PS O-36:3

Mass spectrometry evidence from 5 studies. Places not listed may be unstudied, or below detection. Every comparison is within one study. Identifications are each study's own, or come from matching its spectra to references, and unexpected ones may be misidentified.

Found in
  cultured cells (Trypanosoma brucei brucei)  2 studies
  MIA PaCa-2 cells (Homo sapiens)  1 study
  RCC4 cells (Homo sapiens)  1 study
  blood serum (Rattus norvegicus)  1 study